# TG 17:0_30:0

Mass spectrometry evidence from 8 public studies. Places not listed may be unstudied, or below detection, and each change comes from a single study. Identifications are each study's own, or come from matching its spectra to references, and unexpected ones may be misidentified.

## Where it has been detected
- blood plasma (Homo sapiens)  3 studies
- blood serum (Homo sapiens)  1 study
- MCF-7 cells (Homo sapiens)  1 study
- T-47D cells (Homo sapiens)  1 study
- A549 cells (Homo sapiens)  1 study
- bone marrow-derived macrophages (Mus musculus)  1 study
- liver (Mus musculus)  1 study

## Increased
- acetylated LDL preload vs untreated [bone marrow-derived macrophages from male C57BL/6J mice]: 2.5x (n=4)
- TLR2 ligand (48 h) vs untreated [bone marrow-derived macrophages from male C57BL/6J mice]: 1.7x (n=4)
- TLR3 ligand (48 h) vs untreated [bone marrow-derived macrophages from male C57BL/6J mice]: 4.9x (n=4)
- TLR4 ligand (48 h) vs untreated [bone marrow-derived macrophages from male C57BL/6J mice]: 13x (n=4); this study has 6 more such comparisons
- TLR2 ligand (24 h) vs untreated [bone marrow-derived macrophages differentiated in culture from C57BL/6J mice]: 1.7x (n=4)
- TLR3 ligand (24 h) vs untreated [bone marrow-derived macrophages differentiated in culture from C57BL/6J mice]: 1.7x (n=4)
- TLR4 ligand (24 h) vs untreated [bone marrow-derived macrophages differentiated in culture from C57BL/6J mice]: 1.9x (n=4)
- TLR7 ligand (24 h) vs untreated [bone marrow-derived macrophages differentiated in culture from C57BL/6J mice]: 1.6x (n=4); this study has 6 more such comparisons
- TLR2 ligand (48 h) vs untreated [bone marrow-derived macrophages from C57BL/6J mice]: 2.9x (n=4)
- TLR3 ligand (48 h) vs untreated [bone marrow-derived macrophages from C57BL/6J mice]: 9.2x (n=4)
- TLR4 ligand (48 h) vs untreated [bone marrow-derived macrophages from C57BL/6J mice]: 15x (n=4)
- TLR7 ligand (48 h) vs untreated [bone marrow-derived macrophages from C57BL/6J mice]: 12x (n=4); this study has 2 more such comparisons
- interferon-beta vs untreated [bone marrow-derived macrophages from C57BL/6J mice, wild-type]: 2.2x (n=4)
- interferon-gamma vs untreated [bone marrow-derived macrophages from C57BL/6J mice, wild-type]: 1.7x (n=4)
- TLR3 ligand vs untreated [bone marrow-derived macrophages from C57BL/6J mice, wild-type]: 5.2x (n=4)
- TLR4 ligand vs untreated [bone marrow-derived macrophages from C57BL/6J mice, wild-type]: 10x (n=4); this study has 4 more such comparisons